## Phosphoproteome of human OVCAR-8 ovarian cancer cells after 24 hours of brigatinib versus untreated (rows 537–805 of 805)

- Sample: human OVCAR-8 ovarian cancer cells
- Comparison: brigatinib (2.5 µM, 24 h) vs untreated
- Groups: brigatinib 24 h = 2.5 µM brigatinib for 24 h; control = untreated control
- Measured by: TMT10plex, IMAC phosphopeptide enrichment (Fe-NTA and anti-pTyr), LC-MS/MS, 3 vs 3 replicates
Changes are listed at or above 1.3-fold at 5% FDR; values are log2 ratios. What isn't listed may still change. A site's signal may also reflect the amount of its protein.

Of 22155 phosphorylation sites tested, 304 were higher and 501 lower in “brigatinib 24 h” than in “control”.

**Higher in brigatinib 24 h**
gene	site	accession	protein_name	log2_ratio	same_direction_in	q
MAP4	S358	P27816	Microtubule-associated protein 4	+0.5	3/3	0.04
YEATS2	T580	Q9ULM3	YEATS domain-containing protein 2	+0.5	3/3	0.05
SF3B2	S289	Q13435	Splicing factor 3B subunit 2	+0.5	3/3	0.05
FLNB	S2465	O75369	Filamin-B	+0.5	3/3	0.05
NEXN	S80	Q0ZGT2	Nexilin	+0.5	3/3	0.04
ERCC5	Y144 and/or S156	P28715	DNA excision repair protein ERCC-5	+0.5	3/3	0.04
AJUBA	S79	Q96IF1	LIM domain-containing protein ajuba	+0.5	3/3	0.05
SPTBN1	S2169	Q01082	Spectrin beta chain, non-erythrocytic 1	+0.5	3/3	0.04
IFI16	S153	Q16666	Gamma-interferon-inducible protein 16	+0.5	3/3	0.04
BLM	S144	P54132	RecQ-like DNA helicase BLM	+0.5	3/3	0.04
RERE	S642	Q9P2R6	Arginine-glutamic acid dipeptide repeats protein	+0.5	3/3	0.05
TUT4	S104	Q5TAX3	Terminal uridylyltransferase 4	+0.5	3/3	0.05
MYO9B	S1281	Q13459	Unconventional myosin-IXb	+0.5	3/3	0.04
CCDC88A	S1675	Q3V6T2	Girdin	+0.4	3/3	0.03
DDX23	S14	Q9BUQ8	Probable ATP-dependent RNA helicase DDX23	+0.4	3/3	0.04
EIF5B	S113	O60841	Eukaryotic translation initiation factor 5B	+0.4	3/3	0.04
MIS18BP1	S365	Q6P0N0	Mis18-binding protein 1	+0.4	3/3	0.04
CCDC8	S273	Q9H0W5	Coiled-coil domain-containing protein 8	+0.4	3/3	0.05
SLC39A7	T283	Q92504	Zinc transporter SLC39A7	+0.4	3/3	0.04
CXorf38	T314	Q8TB03	Uncharacterized protein CXorf38	+0.4	3/3	0.04
ZNF384	S214	Q8TF68	Zinc finger protein 384	+0.4	3/3	0.05
ATRX	S704	P46100	Transcriptional regulator ATRX	+0.4	3/3	0.05
KMT2A	T337	Q03164	Histone-lysine N-methyltransferase 2A	+0.4	3/3	0.04
VPS50	S498	Q96JG6	Syndetin	+0.4	3/3	0.05
ZNF250	S134	P15622	Zinc finger protein 250	+0.4	3/3	0.04
C12orf60	T173	Q5U649	Uncharacterized protein C12orf60	+0.4	3/3	0.04
MYO9B	S1405	Q13459	Unconventional myosin-IXb	+0.4	3/3	0.05
VPS50	S500	Q96JG6	Syndetin	+0.4	3/3	0.05
MAP4	T521	P27816	Microtubule-associated protein 4	+0.4	3/3	0.04
NOP56	S461	O00567	Nucleolar protein 56	+0.4	3/3	0.04
ZFAND6	S136	Q6FIF0	AN1-type zinc finger protein 6	+0.4	3/3	0.05
CIR1	S390 and/or S392 and/or S394	Q86X95	Corepressor interacting with RBPJ 1	+0.4	3/3	0.05
NUCKS1	S79	Q9H1E3	Nuclear ubiquitous casein and cyclin-dependent kinase substrate 1	+0.4	3/3	0.05
MPHOSPH8	S319	Q99549	M-phase phosphoprotein 8	+0.4	3/3	0.04
NIPBL	S318	Q6KC79	Nipped-B-like protein	+0.4	3/3	0.04
COPB2	S859	P35606	Coatomer subunit beta'	+0.4	3/3	0.05

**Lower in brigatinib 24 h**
gene	residue	accession	name	log2_ratio	same_direction_in	q
PCNX3	S246	Q9H6A9	Pecanex-like protein 3	-0.9	3/3	0.02
RBMX2	S314	Q9Y388	RNA-binding motif protein, X-linked 2	-0.9	3/3	0.04
RACGAP1	S592	Q9H0H5	Rac GTPase-activating protein 1	-0.9	3/3	0.04
TRAF3IP1	S476	Q8TDR0	TRAF3-interacting protein 1	-0.9	3/3	0.03
RPL29	S158	P47914	Large ribosomal subunit protein eL29	-0.9	3/3	0.05
TOX4	S178	O94842	TOX high mobility group box family member 4	-0.9	3/3	0.04
AKAP11	S133	Q9UKA4	A-kinase anchor protein 11	-0.9	3/3	0.02
ZFYVE26	S144	Q68DK2	Zinc finger FYVE domain-containing protein 26	-0.9	3/3	0.04
ARHGEF2	S782	Q92974	Rho guanine nucleotide exchange factor 2	-0.9	3/3	0.04
MARK3	S377	P27448	MAP/microtubule affinity-regulating kinase 3	-0.9	3/3	0.05
HOMER3	S256	Q9NSC5	Homer protein homolog 3	-0.9	3/3	0.02
ZNF185	S468	O15231	Zinc finger protein 185	-0.9	3/3	0.03
KLC4	S565	Q9NSK0	Kinesin light chain 4	-0.9	3/3	0.04
RNF168	S134	Q8IYW5	E3 ubiquitin-protein ligase RNF168	-0.9	3/3	0.03
TJP2	S702	Q9UDY2	Tight junction protein 2	-0.9	3/3	0.04
AAK1	S21	Q2M2I8	AP2-associated protein kinase 1	-0.9	3/3	0.04
FOS	S133	P01100	Protein c-Fos	-0.9	3/3	0.02
TSC2	S1420	P49815	Tuberin	-0.9	3/3	0.01
ARHGAP27	S633	Q6ZUM4	Rho GTPase-activating protein 27	-0.9	3/3	0.04
PDS5B	Y1187	Q9NTI5	Sister chromatid cohesion protein PDS5 homolog B	-0.9	3/3	0.03
PLEK2	S120	Q9NYT0	Pleckstrin-2	-0.9	3/3	0.04
TNKS1BP1	S1533	Q9C0C2	182 kDa tankyrase-1-binding protein	-0.9	3/3	0.04
CDV3	S106	Q9UKY7	Protein CDV3 homolog	-0.8	3/3	0.04
ILK	S232	Q13418	Scaffold protein ILK	-0.8	3/3	0.05
TRIO	S1723	O75962	Triple functional domain protein	-0.8	3/3	0.02
SHROOM1	S308	Q2M3G4	Protein Shroom1	-0.8	3/3	0.04
DSN1	S125	Q9H410	Kinetochore-associated protein DSN1 homolog	-0.8	3/3	0.05
PSME3	S24	P61289	Proteasome activator complex subunit 3	-0.8	3/3	0.03
KDM3B	S289	Q7LBC6	Lysine-specific demethylase 3B	-0.8	3/3	0.04
STK35	S497	Q8TDR2	Serine/threonine-protein kinase 35	-0.8	3/3	0.03
NELFE	S115	P18615	Negative elongation factor E	-0.8	3/3	0.02
GPSM1	T503	Q86YR5	G-protein-signaling modulator 1	-0.8	3/3	0.02
NHERF2	S280	Q15599	Na(+)/H(+) exchange regulatory cofactor NHE-RF2	-0.8	3/3	0.03
TOX4	S182	O94842	TOX high mobility group box family member 4	-0.8	3/3	0.05
OPTN	S216	Q96CV9	Optineurin	-0.8	3/3	0.05
FOSL1	S191	P15407	Fos-related antigen 1	-0.8	3/3	0.02
HNRNPF	S104	P52597	Heterogeneous nuclear ribonucleoprotein F	-0.8	3/3	0.02
TRIO	S1809	O75962	Triple functional domain protein	-0.8	3/3	0.03
ARHGAP29	S98	Q52LW3	Rho GTPase-activating protein 29	-0.8	3/3	0.04
MCM10	S577	Q7L590	Protein MCM10 homolog	-0.8	3/3	0.04
XPO5	S416	Q9HAV4	Exportin-5	-0.8	3/3	0.04
SLK	S330	Q9H2G2	STE20-like serine/threonine-protein kinase	-0.8	3/3	0.04
RTN3	S246	O95197	Reticulon-3	-0.8	3/3	0.02
LRRFIP1	S68	Q32MZ4	Leucine-rich repeat flightless-interacting protein 1	-0.8	3/3	0.02
LBR	S73	Q14739	Delta(14)-sterol reductase LBR	-0.8	3/3	0.04
BMP2K	S949	Q9NSY1	BMP-2-inducible protein kinase	-0.8	3/3	0.04
CDR2	S311	Q01850	Cerebellar degeneration-related protein 2	-0.8	3/3	0.04
MAPK3	Y204	P27361	Mitogen-activated protein kinase 3	-0.8	3/3	0.03
FAM83H	S785	Q6ZRV2	Protein FAM83H	-0.8	3/3	0.02
LDHB	T302 and/or S303	P07195	L-lactate dehydrogenase B chain	-0.8	3/3	0.03
NCOR2	S1023 and/or S1025	Q9Y618	Nuclear receptor corepressor 2	-0.8	3/3	0.04
NES	S814	P48681	Nestin	-0.8	3/3	0.04
TGOLN2	S351	O43493	Trans-Golgi network integral membrane protein 2	-0.8	3/3	0.05
AHNAK	S781	Q09666	Neuroblast differentiation-associated protein AHNAK	-0.8	3/3	0.03
ARHGAP5	S1195	Q13017	Rho GTPase-activating protein 5	-0.8	3/3	0.03
JCAD	S1281	Q9P266	Junctional cadherin 5-associated protein	-0.8	3/3	0.04
RAPH1	S996	Q70E73	Ras-associated and pleckstrin homology domains-containing protein 1	-0.8	3/3	0.03
OPTN	S218	Q96CV9	Optineurin	-0.8	3/3	0.03
PMS2CL	S161	Q68D20	Protein PMS2CL	-0.8	3/3	0.04
ZDHHC5	S409	Q9C0B5	Palmitoyltransferase ZDHHC5	-0.8	3/3	0.02
THADA	S1015	Q6YHU6	tRNA (32-2'-O)-methyltransferase regulator THADA	-0.8	3/3	0.02
SEC16A	Y1339	O15027	Protein transport protein Sec16A	-0.8	3/3	0.02
DLGAP4	S611	Q9Y2H0	Disks large-associated protein 4	-0.8	3/3	0.02
STMN1	S16	P16949	Stathmin	-0.8	3/3	0.02
LUC7L	S332	Q9NQ29	Putative RNA-binding protein Luc7-like 1	-0.8	3/3	0.04
AHNAK	S5749	Q09666	Neuroblast differentiation-associated protein AHNAK	-0.8	3/3	0.02
FOSL1	S101	P15407	Fos-related antigen 1	-0.8	3/3	0.02
TACC2	T2373	O95359	Transforming acidic coiled-coil-containing protein 2	-0.8	3/3	0.03
ADD1	S436	P35611	Alpha-adducin	-0.8	3/3	0.03
PDS5B	S1177	Q9NTI5	Sister chromatid cohesion protein PDS5 homolog B	-0.8	3/3	0.04
RASA3	S809	Q14644	Ras GTPase-activating protein 3	-0.8	3/3	0.04
EIF4B	S597	P23588	Eukaryotic translation initiation factor 4B	-0.8	3/3	0.03
ARHGAP29	S171	Q52LW3	Rho GTPase-activating protein 29	-0.8	3/3	0.05
KIF1B	S1057	O60333	Kinesin-like protein KIF1B	-0.8	3/3	0.03
GAB1	S419	Q13480	GRB2-associated-binding protein 1	-0.8	3/3	0.03
PDS5B	S1204	Q9NTI5	Sister chromatid cohesion protein PDS5 homolog B	-0.8	3/3	0.04
RAF1	S296	P04049	RAF proto-oncogene serine/threonine-protein kinase	-0.8	3/3	0.03
SEC16A	S1327	O15027	Protein transport protein Sec16A	-0.7	3/3	0.02
SUN1	S48	O94901	SUN domain-containing protein 1	-0.7	3/3	0.03
TXLNA	S515	P40222	Alpha-taxilin	-0.7	3/3	0.04
FEZ2	S204	Q9UHY8	Fasciculation and elongation protein zeta-2	-0.7	3/3	0.03
SERBP1	S330	Q8NC51	SERPINE1 mRNA-binding protein 1	-0.7	3/3	0.02
STARD13	S572	Q9Y3M8	StAR-related lipid transfer protein 13	-0.7	3/3	0.05
REPS1	T544	Q96D71	RalBP1-associated Eps domain-containing protein 1	-0.7	3/3	0.04
TBC1D2	S915	Q9BYX2	TBC1 domain family member 2A	-0.7	3/3	0.04
VTA1	Y278	Q9NP79	Vacuolar protein sorting-associated protein VTA1 homolog	-0.7	3/3	0.04
TRIM24	S1042	O15164	Transcription intermediary factor 1-alpha	-0.7	3/3	0.02
PTPN2	S293	P17706	Tyrosine-protein phosphatase non-receptor type 2	-0.7	3/3	0.04
CHCHD3	S113	Q9NX63	MICOS complex subunit MIC19	-0.7	3/3	0.03
STK10	S20	O94804	Serine/threonine-protein kinase 10	-0.7	3/3	0.02
ELK3	S396	P41970	ETS domain-containing protein Elk-3	-0.7	3/3	0.04
ANKRD12	S1290	Q6UB98	Ankyrin repeat domain-containing protein 12	-0.7	3/3	0.04
PIK3R4	S865	Q99570	Phosphoinositide 3-kinase regulatory subunit 4	-0.7	3/3	0.05
PPFIBP1	S434	Q86W92	Liprin-beta-1	-0.7	3/3	0.02
FAM53B	S148	Q14153	Protein FAM53B	-0.7	3/3	0.02
MYCBP2	S3090	O75592	E3 ubiquitin-protein ligase MYCBP2	-0.7	3/3	0.04
PXN	T132	P49023	Paxillin	-0.7	3/3	0.03
AKAP12	S1512	Q02952	A-kinase anchor protein 12	-0.7	3/3	0.03
ARHGAP21	Y889	Q5T5U3	Rho GTPase-activating protein 21	-0.7	3/3	0.04
CSPP1	S901	Q1MSJ5	Centrosome and spindle pole-associated protein 1	-0.7	3/3	0.03
XRCC6	S236	P12956	X-ray repair cross-complementing protein 6	-0.7	3/3	0.05
R3HDM2	T316	Q9Y2K5	R3H domain-containing protein 2	-0.7	3/3	0.04
SSH1	S897	Q8WYL5	Protein phosphatase Slingshot homolog 1	-0.7	3/3	0.04
SH3RF1	S304	Q7Z6J0	E3 ubiquitin-protein ligase SH3RF1	-0.7	3/3	0.04
USO1	S851	O60763	General vesicular transport factor p115	-0.7	3/3	0.03
FANCE	S204	Q9HB96	Fanconi anemia group E protein	-0.7	3/3	0.04
LMNA	S277	P02545	Prelamin-A/C	-0.7	3/3	0.05
COG7	S506	P83436	Conserved oligomeric Golgi complex subunit 7	-0.7	3/3	0.04
UBE4B	S87 and/or S101	O95155	Ubiquitin conjugation factor E4 B	-0.7	3/3	0.03
TNRC6A	S943	Q8NDV7	Trinucleotide repeat-containing gene 6A protein	-0.7	3/3	0.03
ARHGAP29	S176	Q52LW3	Rho GTPase-activating protein 29	-0.7	3/3	0.02
PXN	S130	P49023	Paxillin	-0.7	3/3	0.03
PXN	S126	P49023	Paxillin	-0.7	3/3	0.04
TPR	S2155	P12270	Nucleoprotein TPR	-0.7	3/3	0.04
OXR1	S204	Q8N573	Oxidation resistance protein 1	-0.7	3/3	0.03
TJP1	S617	Q07157	Tight junction protein 1	-0.7	3/3	0.04
ZNF318	S1945	Q5VUA4	Zinc finger protein 318	-0.7	3/3	0.02
PPFIA1	S244	Q13136	Liprin-alpha-1	-0.6	3/3	0.02
PPFIA1	S238	Q13136	Liprin-alpha-1	-0.6	3/3	0.03
DLC1	S856	Q96QB1	Rho GTPase-activating protein 7	-0.6	3/3	0.03
BIRC6	S590	Q9NR09	Dual E2 ubiquitin-conjugating enzyme/E3 ubiquitin-protein ligase BIRC6	-0.6	3/3	0.04
ARHGAP29	S949	Q52LW3	Rho GTPase-activating protein 29	-0.6	3/3	0.03
PIK3C2A	S259	O00443	Phosphatidylinositol 4-phosphate 3-kinase C2 domain-containing subunit alpha	-0.6	3/3	0.02
PRRC2B	S480	Q5JSZ5	Protein PRRC2B	-0.6	3/3	0.05
ARHGAP21	S881	Q5T5U3	Rho GTPase-activating protein 21	-0.6	3/3	0.04
FGD1	S135	P98174	FYVE, RhoGEF and PH domain-containing protein 1	-0.6	3/3	0.03
WDR44	S162	Q5JSH3	WD repeat-containing protein 44	-0.6	3/3	0.03
LBR	S69	Q14739	Delta(14)-sterol reductase LBR	-0.6	3/3	0.04
POLR1F	T322	Q3B726	DNA-directed RNA polymerase I subunit RPA43	-0.6	3/3	0.02
RRP12	S118	Q5JTH9	RRP12-like protein	-0.6	3/3	0.05
PLEKHG3	T1042	A1L390	Pleckstrin homology domain-containing family G member 3	-0.6	3/3	0.04
KIF4A	Y1046	O95239	Chromosome-associated kinesin KIF4A	-0.6	3/3	0.03
OSBPL6	S190	Q9BZF3	Oxysterol-binding protein-related protein 6	-0.6	3/3	0.03
CLASP2	S320	O75122	CLIP-associating protein 2	-0.6	3/3	0.03
DBNL	S24	Q9UJU6	Drebrin-like protein	-0.6	3/3	0.03
NSUN5	S167	Q96P11	28S rRNA (cytosine-C(5))-methyltransferase	-0.6	3/3	0.05
GPRIN1	S914	Q7Z2K8	G protein-regulated inducer of neurite outgrowth 1	-0.6	3/3	0.02
NFIL3	S353	Q16649	Nuclear factor interleukin-3-regulated protein	-0.6	3/3	0.03
RBM5	S69	P52756	RNA-binding protein 5	-0.6	3/3	0.04
HMBOX1	S170	Q6NT76	Homeobox-containing protein 1	-0.6	3/3	0.04
NUAK1	S603	O60285	NUAK family SNF1-like kinase 1	-0.6	3/3	0.03
CAMSAP2	S522	Q08AD1	Calmodulin-regulated spectrin-associated protein 2	-0.6	3/3	0.03
PPID	S198	Q08752	Peptidyl-prolyl cis-trans isomerase D	-0.6	3/3	0.04
KMT2D	S2726	O14686	Histone-lysine N-methyltransferase 2D	-0.6	3/3	0.04
LRRFIP2	S18	Q9Y608	Leucine-rich repeat flightless-interacting protein 2	-0.6	3/3	0.02
ERRFI1	S326	Q9UJM3	ERBB receptor feedback inhibitor 1	-0.6	3/3	0.04
AKAP12	S504	Q02952	A-kinase anchor protein 12	-0.6	3/3	0.02
TBC1D5	S584	Q92609	TBC1 domain family member 5	-0.6	3/3	0.05
LYSMD3	S53 and/or T54	Q7Z3D4	LysM and putative peptidoglycan-binding domain-containing protein 3	-0.6	3/3	0.03
YAP1	S164	P46937	Transcriptional coactivator YAP1	-0.6	3/3	0.04
ARHGAP5	T1183	Q13017	Rho GTPase-activating protein 5	-0.6	3/3	0.04
FLNC	S1256	Q14315	Filamin-C	-0.6	3/3	0.04
DENND1A	S536 and/or S546	Q8TEH3	DENN domain-containing protein 1A	-0.6	3/3	0.04
PDLIM2	S197	Q96JY6	PDZ and LIM domain protein 2	-0.6	3/3	0.03
BCLAF1	T341	Q9NYF8	Bcl-2-associated transcription factor 1	-0.6	3/3	0.04
AHNAK	S5430	Q09666	Neuroblast differentiation-associated protein AHNAK	-0.6	3/3	0.03
TDRD3	S256	Q9H7E2	Tudor domain-containing protein 3	-0.6	3/3	0.03
CLASP1	S1196	Q7Z460	CLIP-associating protein 1	-0.6	3/3	0.03
PLCG1	S1251	P19174	1-phosphatidylinositol 4,5-bisphosphate phosphodiesterase gamma-1	-0.6	3/3	0.04
ZC3HAV1	S335	Q7Z2W4	Zinc finger CCCH-type antiviral protein 1	-0.6	3/3	0.03
EIF4B	S207	P23588	Eukaryotic translation initiation factor 4B	-0.6	3/3	0.03
NEDD9	Y241	Q14511	Enhancer of filamentation 1	-0.6	3/3	0.03
LMO7	S994 and/or S995	Q8WWI1	LIM domain only protein 7	-0.6	3/3	0.03
MELK	S529	Q14680	Maternal embryonic leucine zipper kinase	-0.6	3/3	0.03
ZC3H13	S1010	Q5T200	Zinc finger CCCH domain-containing protein 13	-0.6	3/3	0.02
GOLGA4	S71	Q13439	Golgin subfamily A member 4	-0.6	3/3	0.03
PROSER2	S18	Q86WR7	Proline and serine-rich protein 2	-0.6	3/3	0.02
PIK3R2	Y464	O00459	Phosphatidylinositol 3-kinase regulatory subunit beta	-0.6	3/3	0.04
AHNAK	S4425	Q09666	Neuroblast differentiation-associated protein AHNAK	-0.6	3/3	0.03
SETD1B	S986	Q9UPS6	Histone-lysine N-methyltransferase SETD1B	-0.6	3/3	0.05
AHNAK	S793	Q09666	Neuroblast differentiation-associated protein AHNAK	-0.6	3/3	0.03
PTPN12	S588	Q05209	Tyrosine-protein phosphatase non-receptor type 12	-0.6	3/3	0.03
RAB6A	S184	P20340	Ras-related protein Rab-6A	-0.6	3/3	0.03
FOSL1	S74	P15407	Fos-related antigen 1	-0.6	3/3	0.04
RABEP1	S162	Q15276	Rab GTPase-binding effector protein 1	-0.6	3/3	0.04
NCOR2	T748 and/or S750 and/or S753	Q9Y618	Nuclear receptor corepressor 2	-0.6	3/3	0.04
LMO7	S991	Q8WWI1	LIM domain only protein 7	-0.6	3/3	0.03
PLEKHG3	S1006	A1L390	Pleckstrin homology domain-containing family G member 3	-0.6	3/3	0.05
PDS5B	S1259	Q9NTI5	Sister chromatid cohesion protein PDS5 homolog B	-0.6	3/3	0.04
PKN2	S583	Q16513	Serine/threonine-protein kinase N2	-0.6	3/3	0.04
MAP3K3	S355	Q99759	Mitogen-activated protein kinase kinase kinase 3	-0.6	3/3	0.03
CNP	S170	P09543	2',3'-cyclic-nucleotide 3'-phosphodiesterase	-0.5	3/3	0.03
POLR3C	S205	Q9BUI4	DNA-directed RNA polymerase III subunit RPC3	-0.5	3/3	0.05
MAPK7	S731 and/or T733	Q13164	Mitogen-activated protein kinase 7	-0.5	3/3	0.03
ILKAP	S82	Q9H0C8	Integrin-linked kinase-associated serine/threonine phosphatase 2C	-0.5	3/3	0.05
GAPVD1	S971	Q14C86	GTPase-activating protein and VPS9 domain-containing protein 1	-0.5	3/3	0.03
PLEKHG3	T964	A1L390	Pleckstrin homology domain-containing family G member 3	-0.5	3/3	0.02
MCMBP	S167	Q9BTE3	Mini-chromosome maintenance complex-binding protein	-0.5	3/3	0.03
WWC1	S876	Q8IX03	Protein KIBRA	-0.5	3/3	0.04
TMEM201	S441	Q5SNT2	Transmembrane protein 201	-0.5	3/3	0.03
RBM12B	S591	Q8IXT5	RNA-binding protein 12B	-0.5	3/3	0.03
ZNF106	S859	Q9H2Y7	Zinc finger protein 106	-0.5	3/3	0.05
AKAP1	S151	Q92667	A-kinase anchor protein 1, mitochondrial	-0.5	3/3	0.03
PRRC2A	S365	P48634	Protein PRRC2A	-0.5	3/3	0.04
PDS5B	S1191	Q9NTI5	Sister chromatid cohesion protein PDS5 homolog B	-0.5	3/3	0.04
NCOR2	S1971	Q9Y618	Nuclear receptor corepressor 2	-0.5	3/3	0.04
NBEAL2	T1867	Q6ZNJ1	Neurobeachin-like protein 2	-0.5	3/3	0.03
SYDE2	S104	Q5VT97	Rho GTPase-activating protein SYDE2	-0.5	3/3	0.04
HDAC3	T76	O15379	Histone deacetylase 3	-0.5	3/3	0.05
NUP153	S522	P49790	Nuclear pore complex protein Nup153	-0.5	3/3	0.04
RGS3	S1044	P49796	Regulator of G-protein signaling 3	-0.5	3/3	0.05
TCF12	S559	Q99081	Transcription factor 12	-0.5	3/3	0.03
MICAL3	S687	Q7RTP6	[F-actin]-monooxygenase MICAL3	-0.5	3/3	0.05
ELK3	S115	P41970	ETS domain-containing protein Elk-3	-0.5	3/3	0.04
REPS1	S537	Q96D71	RalBP1-associated Eps domain-containing protein 1	-0.5	3/3	0.05
ARHGAP23	S554	Q9P227	Rho GTPase-activating protein 23	-0.5	3/3	0.03
CIT	S1940	O14578	Citron Rho-interacting kinase	-0.5	3/3	0.04
ARHGAP29	S898	Q52LW3	Rho GTPase-activating protein 29	-0.5	3/3	0.04
TCOF1	T983	Q13428	Treacle protein	-0.5	3/3	0.05
CKAP2	S534	Q8WWK9	Cytoskeleton-associated protein 2	-0.5	3/3	0.04
ZC3HAV1	S257	Q7Z2W4	Zinc finger CCCH-type antiviral protein 1	-0.5	3/3	0.05
DPM1	S9	O60762	Dolichol-phosphate mannosyltransferase subunit 1	-0.5	3/3	0.03
CAMK2B	S367	Q13554	Calcium/calmodulin-dependent protein kinase type II subunit beta	-0.5	3/3	0.03
PDS5B	S1190	Q9NTI5	Sister chromatid cohesion protein PDS5 homolog B	-0.5	3/3	0.04
H1-2	S36	P16403	Histone H1.2	-0.5	3/3	0.03
PTPN12	S571	Q05209	Tyrosine-protein phosphatase non-receptor type 12	-0.5	3/3	0.03
HNRNPC	S253	P07910	Heterogeneous nuclear ribonucleoproteins C1/C2	-0.5	3/3	0.05
TGOLN2	S298	O43493	Trans-Golgi network integral membrane protein 2	-0.5	3/3	0.05
ADD2	S621	P35612	Beta-adducin	-0.5	3/3	0.04
USP1	S727	O94782	Ubiquitin carboxyl-terminal hydrolase 1	-0.5	3/3	0.05
PTPN12	T587	Q05209	Tyrosine-protein phosphatase non-receptor type 12	-0.4	3/3	0.03
SYNE2	S4136	Q8WXH0	Nesprin-2	-0.4	3/3	0.04
H1-2	T45	P16403	Histone H1.2	-0.4	3/3	0.04
CDK5RAP2	S548	Q96SN8	CDK5 regulatory subunit-associated protein 2	-0.4	3/3	0.04
RELL1	S161	Q8IUW5	RELT-like protein 1	-0.4	3/3	0.04
AKAP11	T981	Q9UKA4	A-kinase anchor protein 11	-0.4	3/3	0.04
TRIO	S2476	O75962	Triple functional domain protein	-0.4	3/3	0.04
CEP68	S478	Q76N32	Centrosomal protein of 68 kDa	-0.4	3/3	0.04
TRIM44	S320	Q96DX7	Tripartite motif-containing protein 44	-0.4	3/3	0.05
EIF4G1	S1231	Q04637	Eukaryotic translation initiation factor 4 gamma 1	-0.4	3/3	0.05
SLC12A7	S50	Q9Y666	Solute carrier family 12 member 7	-0.4	3/3	0.05
TRIO	S2477	O75962	Triple functional domain protein	-0.4	3/3	0.04
UBAP1	S146	Q9NZ09	Ubiquitin-associated protein 1	-0.4	3/3	0.04